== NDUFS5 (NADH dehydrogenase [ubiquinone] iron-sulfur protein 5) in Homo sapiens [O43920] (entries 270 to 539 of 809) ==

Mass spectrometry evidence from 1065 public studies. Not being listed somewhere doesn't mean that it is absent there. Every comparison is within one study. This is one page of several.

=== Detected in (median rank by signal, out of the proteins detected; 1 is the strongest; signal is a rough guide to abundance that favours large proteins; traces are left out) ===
* vertebra: #2000 of 5700 (1 study)
* pericytes: #2200 of 6500 (1 study)
* mature monocyte-derived dendritic cells (Homo sapiens with human herpesvirus 2): #1700 of 3800 (1 study)
* iPSC-derived macrophages: #1800 of 4500 (4 studies, 1400 to 2100)
* AML cells: #2100 of 5800 (4 studies, 1000 to 2800)
* H292 cells: #1100 of 1700 (1 study)
* retinal pigment epithelium: #2300 of 7100 (1 study)
* astrocytes: #1700 of 4000 (3 studies, 1700 to 2000)
* melanoma: #2100 of 6100 (2 studies, 1300 to 2900)
* skull: #1900 of 5100 (1 study)
* NT2-D1 cells: #1900 of 4800 (1 study)
* monocyte-derived mature dendritic cells (Homo sapiens with Human alphaherpesvirus 2): #1700 of 3900 (1 study)
* exocrine pancreas parenchyma: #1400 of 2500 (1 study)
* pelvis bone marrow: #2000 of 5500 (1 study)
* monocyte-derived mature dendritic cells: #1700 of 3900 (1 study)
* HAP1 cells: #2300 of 7100 (9 studies, middle half 1700 to 3700)
* mature monocyte-derived dendritic cells: #1700 of 3800 (1 study)
* memory T cells: #2000 of 5500 (1 study)
* VCaP cells: #2200 of 6300 (2 studies, 1800 to 2500)
* cytotrophoblast progenitor cells: #1500 of 2900 (1 study)
* 451Lu cells: #1700 of 4000 (1 study)
* glioblastoma cells: #2300 of 6800 (4 studies, 900 to 4200)
* BT40 cells: #1900 of 4600 (1 study)
* stem cell-derived cardiomyocyte aggregates: #1700 of 4000 (1 study)
* dermal fibroblasts: #2000 of 5300 (10 studies, middle half 1800 to 2500)
* skin fibroblasts: #1900 of 4400 (7 studies, 1400 to 2000)
* lung: #2400 of 7300 (4 studies, 2100 to 3000)
* thymus: #1500 of 3100 (1 study)
* MOLM-13 cells: #2100 of 5800 (3 studies, 440 to 2200)
* 22Rv1 cells: #2000 of 5100 (6 studies, 880 to 3300)
* cardiac microtissue: #1600 of 3300 (1 study)
* HUVEC-CS cells: #2200 of 5900 (1 study)
* HFF-1 cells (Homo sapiens with Human betaherpesvirus 5): #2000 of 5100 (1 study)
* HUVEC: #2300 of 6500 (5 studies, 2000 to 3000)
* pancreatic duct-like organoids: #2000 of 5200 (2 studies, 1900 to 2200)
* breast tumor: #1800 of 4100 (5 studies, 460 to 3700)
* Burkitt lymphoma tumor: #2000 of 4900 (1 study)
* THP-1 cells (Homo sapiens with Semliki Forest virus): #2000 of 4900 (1 study)
* acute myeloid leukemia cells: #1900 of 4300 (1 study)
* EOL-1 cells: #2200 of 5900 (1 study)
* U2OS cells: #2300 of 6500 (10 studies, middle half 1300 to 3200)
* C3A cells: #1700 of 3400 (1 study)
* A375 cells: #2200 of 5900 (12 studies, middle half 1700 to 2700)
* lentoid bodies: #2600 of 8700 (1 study)
* pancreatic islets: #1900 of 4700 (3 studies, 820 to 2100)
* THP-1 cells: #2100 of 5500 (14 studies, middle half 1600 to 2800)
* pancreatic tumor: #2600 of 8200 (2 studies, 2200 to 3000)
* OKF6/TERT1 cells: #1800 of 4100 (1 study)
* H1299 cells: #2400 of 7300 (3 studies, 1300 to 2500)
* synovial fibroblasts: #1800 of 4100 (2 studies, 1100 to 2600)
* LP-1 cells: #2600 of 8100 (1 study)
* prostate cancer organoids: #2400 of 7100 (1 study)
* MD55A3 cells: #2500 of 7700 (1 study)
* Ishikawa cells: #2100 of 5400 (2 studies, 1900 to 2300)
* OCI-AML3 cells: #1900 of 4300 (3 studies, 1300 to 2400)
* myotubes: #1800 of 3700 (2 studies, 1700 to 1800)
* brain organoids (Homo sapiens with Oropouche virus): #2100 of 5200 (1 study)
* 293T cells (Homo sapiens with Severe acute respiratory syndrome coronavirus 2): #2600 of 7600 (1 study)
* 293T cells: #2200 of 5400 (2 studies, 1700 to 2600)
* RD cells: #2600 of 7700 (2 studies, 2400 to 2800)
* low-density neutrophils: #1700 of 3200 (1 study)
* oral squamous cell carcinoma: #2000 of 4600 (1 study)
* patient-derived glioblastoma cells: #1900 of 4100 (1 study)
* enteroids: #2400 of 6300 (1 study)
* kidney organoids: #1900 of 3800 (2 studies, 1700 to 2000)
* bone marrow mesenchymal stromal cells: #2100 of 4800 (2 studies, 1500 to 2600)
* iris: #1600 of 2800 (1 study)
* organotypic epidermis: #2400 of 6700 (1 study)
* placental villi: #1700 of 3200 (1 study)
* T cells: #2000 of 4200 (4 studies, 520 to 2500)
* brainstem: #1900 of 4000 (1 study)
* articular chondrocytes: #2600 of 7200 (1 study)
* esophagus: #1800 of 3400 (3 studies, 1500 to 1800)
* neural stem cells: #2800 of 8400 (2 studies, 2700 to 2900)
* MCF-7 cells: #2200 of 5400 (24 studies, middle half 1600 to 2700)
* A549-hACE2 cells: #2500 of 6700 (1 study)
* BT-549 cells: #2200 of 5200 (2 studies, 1600 to 2800)
* HPAC cells: #2400 of 6100 (1 study)
* fibroblasts: #2500 of 6800 (5 studies, 1500 to 4400)
* colon cancer cells: #2400 of 6100 (1 study)
* SH-SY5Y cells: #2700 of 7500 (13 studies, middle half 1700 to 2700)
* adipose-derived stem cells: #1700 of 3100 (1 study)
* umbilical vein endothelial cells: #2400 of 5900 (3 studies, 1700 to 3900)
* brain microvascular endothelial cells: #2200 of 5100 (4 studies, 2100 to 2400)
* cardiac fibroblasts: #1900 of 3900 (1 study)
* N/TERT keratinocytes: #2100 of 4700 (1 study)
* mesenchymal stem cells: #2200 of 5100 (4 studies, 510 to 2900)
* visceral adipose tissue: #1500 of 2300 (1 study)
* MRC-5 cells: #1800 of 3500 (1 study)
* Huh7 cells (Homo sapiens with Severe acute respiratory syndrome coronavirus 2): #2400 of 5900 (2 studies, 2300 to 2500)
* cervical squamous cell carcinoma cells: #2500 of 6300 (1 study)
* Ramos cells: #2300 of 5500 (4 studies, 1900 to 3000)
* HCT116 cells: #2400 of 5700 (28 studies, middle half 1900 to 2900)
* A431/CCKBR cells: #1900 of 3500 (1 study)
* KM12 cells: #2300 of 5500 (2 studies, 1800 to 2900)
* iPSC-derived neuronal cells: #2800 of 7600 (1 study)
* meibomian gland carcinoma cells: #1900 of 3800 (1 study)
* RPE1 cells: #2300 of 5100 (2 studies, 1500 to 3100)
* D283 Med cells: #3100 of 9600 (1 study)
* trophectoderm stem cells: #1800 of 3000 (1 study)
* A549-hACE2 cells (Homo sapiens with Severe acute respiratory syndrome coronavirus 2): #2600 of 6700 (1 study)
* HEL cells: #2400 of 5500 (1 study)
* medulloblastoma: #2800 of 7700 (2 studies, 1700 to 3900)
* pluripotent stem cells: #2400 of 5600 (1 study)
* RH36 cells: #2100 of 4300 (1 study)
* medulla oblongata: #1700 of 2900 (1 study)
* colon organoids: #2800 of 7500 (1 study)
* Calu-3 cells (Homo sapiens with Severe acute respiratory syndrome coronavirus 2): #2800 of 7400 (3 studies, 2000 to 3500)
* SF188 cells: #1700 of 2800 (1 study)
* urinary bladder: #2200 of 4600 (1 study)
* TT cells: #2900 of 8100 (1 study)
* A-498 cells: #2800 of 7400 (1 study)
* RKO cells: #2500 of 5900 (7 studies, 2100 to 4800)
* Huh7 cells (Homo sapiens with MERS coronavirus): #2700 of 6900 (1 study)
* MOLT-4 cells: #2400 of 5600 (2 studies, 2300 to 2500)
* CD3+ T cells: #1800 of 3100 (1 study)
* dermal lymphatic endothelial cells: #2200 of 4600 (1 study)
* induced regulatory T cells: #1900 of 3500 (1 study)
* Calu-3 cells: #2800 of 7400 (2 studies, 2400 to 3300)
* LM3 cells: #2400 of 5300 (1 study)
* Expi293F cells: #1900 of 3400 (1 study)
* THP-1 macrophages: #2500 of 5500 (6 studies, 1000 to 3800)
* induced pluripotent stem cells: #2900 of 7800 (14 studies, middle half 2300 to 3600)
* HD-MB03 cells: #2200 of 4300 (2 studies, 1900 to 2400)
* SK-N-SH cells (Homo sapiens with Severe acute respiratory syndrome coronavirus 2): #2300 of 4600 (1 study)
* embryoid bodies: #2300 of 4700 (1 study)
* macrophages: #2100 of 3900 (1 study)
* WaGa cells (Homo sapiens with Merkel cell polyomavirus): #2200 of 4200 (1 study)
* dentate gyrus: #2300 of 4900 (1 study)
* CD8+ CAR-T cells: #2700 of 6400 (1 study)
* trophectoderm-like cells: #3100 of 8600 (1 study)
* esophageal epithelium: #1700 of 2500 (1 study)
* BT-474 cells: #3000 of 7700 (2 studies, 2100 to 3800)
* intestinal epithelial cell monolayers: #2500 of 5500 (1 study)
* MDA-MB-231 cells: #2400 of 4900 (21 studies, middle half 2100 to 2700)
* OVCAR-8 cells: #2700 of 6300 (2 studies, 2400 to 3000)
* RPTEC/TERT1 cells: #1800 of 2700 (1 study)
* Jurkat cells: #2800 of 6500 (13 studies, middle half 1900 to 3300)
* KM12C cells: #2800 of 6800 (1 study)
* WM239A cells: #2900 of 7200 (1 study)
* pancreatic cancer cell lines: #2100 of 3500 (1 study)
* HMC3 cells: #3100 of 8100 (2 studies, 2700 to 3500)
* SK-N-BE(2) cells (Homo sapiens with Human alphaherpesvirus 3): #2600 of 5600 (1 study)
* KG-1 cells: #2700 of 6000 (1 study)
* podocytes: #1900 of 2900 (1 study)
* MIA PaCa-2 cells: #2700 of 6100 (7 studies, 1500 to 4800)
* RD cells (Homo sapiens with Enterovirus A71): #1800 of 2600 (1 study)
* brainstem organoids: #1900 of 3000 (1 study)
* JeKo-1 cells: #2600 of 5500 (1 study)
* 2102Ep cells: #2000 of 3200 (1 study)
* MKL-1 cells (Homo sapiens with Merkel cell polyomavirus): #2200 of 3900 (1 study)
* SIG-M5 cells: #2700 of 5800 (1 study)
* HPAF-II cells: #2100 of 3400 (2 studies, 1200 to 3000)
* kidney tubules: #2500 of 5000 (1 study)
* OPM-2 cells: #3200 of 8100 (1 study)
* BJ-5ta cells: #2900 of 6400 (1 study)
* KCNR cells: #3300 of 8700 (1 study)
* DAOY cells: #2700 of 5900 (2 studies, 2400 to 3000)
* colon submucosa/wall: #2000 of 3000 (1 study)
* ME-1 cells: #2700 of 5800 (1 study)
* SU.86.86 cells: #3200 of 7900 (1 study)
* skull bone marrow: #2400 of 4300 (1 study)
* PEO1 cells: #2800 of 6300 (1 study)
* LX-2 cells: #3100 of 7300 (2 studies, 2700 to 3400)
* placental villi (Homo sapiens with Zika virus): #2000 of 3200 (1 study)
* skin: #2400 of 4500 (4 studies, 1600 to 2600)
* A549-ACE2 cells (Homo sapiens with Severe acute respiratory syndrome-related coronavirus): #2700 of 5700 (1 study)
* 1BR3-hTERT cells: #3100 of 7400 (1 study)
* NB4 cells: #2500 of 4900 (2 studies, 1900 to 3100)
* thoracic aorta: #3000 of 6800 (1 study)
* endothelial cells: #2400 of 4300 (1 study)
* PLB-985 cells: #2800 of 5900 (1 study)
* differentiated neurons: #2000 of 3200 (1 study)
* nasal epithelium ALI culture (Homo sapiens with Severe acute respiratory syndrome coronavirus 2): #2400 of 4300 (1 study)
* circulating osteoprogenitor cells: #1900 of 2900 (1 study)
* blastocyst: #2700 of 5800 (1 study)
* HBEC3-KT cells: #2500 of 4600 (1 study)
* HPNE cells: #2500 of 4900 (1 study)
* hepatocyte spheroids: #2100 of 3200 (3 studies, 1600 to 2100)
* HMy2.C1R cells: #3200 of 7700 (1 study)
* monocytes: #2000 of 3000 (3 studies, 1100 to 2300)
* liver sinusoidal endothelial cells: #3000 of 6800 (1 study)
* HK-2 cells: #2500 of 4600 (2 studies, 2400 to 2600)
* SD-1 cells: #2800 of 5700 (1 study)
* AC16 cells (Homo sapiens with Severe acute respiratory syndrome coronavirus 2): #2400 of 4400 (1 study)
* nasal epithelium ALI culture: #2400 of 4300 (1 study)
* coronary artery smooth muscle cells: #2200 of 3700 (2 studies, 2200 to 2300)
* OCI-AML2 cells: #2700 of 5200 (2 studies, 2100 to 3200)
* QH cells: #2200 of 3500 (1 study)
* LS1034 cells: #3300 of 7900 (1 study)
* LN-229 cells: #2000 of 2900 (1 study)
* iPSC-derived endothelial cells: #3000 of 6700 (1 study)
* thyroid gland: #2400 of 4100 (2 studies, 2200 to 2600)
* intracellular in epithelial cells (Pseudomonas aeruginosa with Homo sapiens): #2400 of 4200 (1 study)
* HSMM-C3 cells: #2400 of 4100 (1 study)
* bone marrow mesenchymal progenitor cells: #2200 of 3500 (1 study)
* OE33 cells: #2500 of 4600 (2 studies, 2300 to 2800)
* AGS cells: #2700 of 5300 (3 studies, 2100 to 3100)
* QBI-293 cells: #3200 of 7000 (1 study)
* OECM-1 cells: #3100 of 6700 (1 study)
* NBL-S cells: #2400 of 3900 (1 study)
* C-28/I2 cells: #2300 of 3800 (1 study)
* HEK293A cells: #2500 of 4400 (1 study)
* A549 cells (Homo sapiens with Human adenovirus C serotype 5): #2800 of 5600 (1 study)
* iPSC-derived astrocytes (Homo sapiens with JC polyomavirus): #3300 of 7600 (1 study)
* TEX cells: #3100 of 6800 (1 study)
* OCI-AML5 cells: #2900 of 5900 (1 study)
* T47D cells: #2600 of 4600 (6 studies, 1400 to 3700)
* regulatory T cells: #2100 of 3100 (1 study)
* transplanted colon organoids: #2600 of 4700 (1 study)
* lung microvascular endothelial cells: #2600 of 4600 (1 study)
* skeletal muscle myotubes: #2300 of 3400 (2 studies, 2200 to 2300)
* patient-derived tumoroids: #3100 of 6600 (1 study)
* A549-ACE2 cells: #2900 of 5700 (3 studies, 2600 to 3600)
* blood neutrophils: #2400 of 3900 (6 studies, 1600 to 2700)
* KG-1a cells: #3000 of 6000 (1 study)
* SUM159PT cells: #2900 of 5500 (3 studies, 1400 to 4300)
* IMR-32 cells: #2200 of 3200 (1 study)
* OMM2.5 cells: #2200 of 3400 (1 study)
* SKM-1 cells: #3000 of 6000 (1 study)
* HT-1080 cells: #2800 of 5000 (5 studies, 1100 to 3400)
* ARPE-19 cells: #3200 of 6600 (2 studies, 2000 to 4300)
* aortic valve: #2400 of 3800 (1 study)
* Kasumi-1 cells: #2800 of 5200 (2 studies, 2400 to 3200)
* NCI-H1568 cells: #3300 of 7200 (1 study)
* iPSC-derived cortical neurons: #2900 of 5500 (2 studies, 2500 to 3400)
* HFFF-TERT fibroblasts (Homo sapiens with Human betaherpesvirus 5): #3500 of 7800 (1 study)
* neuroepithelial stem cells: #2200 of 3200 (1 study)
* UT-7 cells: #3000 of 5900 (1 study)
* HEL92.1.7 cells: #3000 of 5800 (1 study)
* 1321N1 cells: #4100 of 11000 (1 study)
* bone marrow stromal stem cells: #2400 of 3700 (1 study)
* GAMG cells: #3300 of 7000 (2 studies, 3300 to 3400)
* iPSC-derived neural cells: #3600 of 8300 (1 study)
* cortical organoids: #2800 of 4900 (3 studies, 2400 to 3200)
* hepatic stellate cells: #3200 of 6400 (1 study)
* Ewing sarcoma cells: #3400 of 7300 (1 study)
* CD4+ CAR-T cells: #2900 of 5100 (1 study)
* OV81.2 cells: #3400 of 7200 (1 study)
* U-937 cells: #3100 of 6100 (4 studies, 2500 to 4200)
* bladder cancer cell lines: #2800 of 4900 (1 study)
* Capan-2 cells: #2800 of 4900 (1 study)
* foreskin fibroblasts: #2900 of 5100 (2 studies, 1500 to 4300)
* T-ALL cells: #3500 of 7500 (1 study)
* peripheral blood mononuclear cells: #3200 of 6100 (4 studies, 1200 to 3700)
* femoral artery: #2500 of 3600 (1 study)
* KM12SM cells: #3400 of 6700 (1 study)
* UM-UC-3 cells: #3000 of 5200 (1 study)
* A549-ACE2 cells (Homo sapiens with Severe acute respiratory syndrome coronavirus 2): #3100 of 5700 (3 studies, 2500 to 3800)
* AC16 cells: #3300 of 6500 (2 studies, 2900 to 3800)
* cultured cancer cells: #3800 of 8300 (1 study)
* Panc 10.05 cells: #3100 of 5500 (1 study)
* Huh7 cells (Homo sapiens with SARS coronavirus): #3400 of 6500 (1 study)
* RS4;11 cells: #3200 of 5800 (1 study)
* iPSC-derived cardiac cells: #3500 of 6800 (1 study)
* LM2 cells: #3600 of 7400 (1 study)
* SET-2 cells: #3200 of 5900 (1 study)
* cancer cell lines: #3600 of 7300 (1 study)
* CD34+ hematopoietic stem/progenitor cells: #3500 of 7000 (1 study)
* A549 cells (Homo sapiens with Severe acute respiratory syndrome coronavirus 2): #2900 of 4500 (3 studies, 1700 to 3700)
* ovarian clear cell carcinoma cells: #3300 of 6100 (1 study)
* proximal tubular epithelial cells: #3400 of 6400 (1 study)
* DU145 cells: #3400 of 6200 (2 studies, 2900 to 3900)
* osteoblasts: #3600 of 7100 (1 study)
* OCI-Ly1 cells: #3800 of 7900 (1 study)
* A1847 cells: #2900 of 4400 (1 study)
* SKOV3-IP1 cells: #3400 of 6300 (1 study)
* Huh7 xenograft tumor (Homo sapiens with Mus musculus): #2900 of 4400 (1 study)
* giant cell tumor of bone cells: #3600 of 7000 (1 study)
* renal proximal tubular epithelial cells: #3800 of 7500 (1 study)